# CASP3 (Caspase-3) in Bos taurus

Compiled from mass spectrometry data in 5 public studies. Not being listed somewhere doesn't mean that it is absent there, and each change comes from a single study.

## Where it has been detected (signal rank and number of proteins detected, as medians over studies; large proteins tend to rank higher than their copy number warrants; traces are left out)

  granulosa cells | rank 1200 of 4100 (1 study)
  submandibular gland | rank 1500 of 3100 (1 study)
  MDBK cells | rank 1700 of 3100 (1 study)
  MDBK cells (Bos taurus with Caprine alphaherpesvirus 1) | rank 1700 of 3100 (1 study)
  rumen epithelium | rank 2100 of 3000 (1 study)
  kidney | rank 2900 of 5200 (1 study)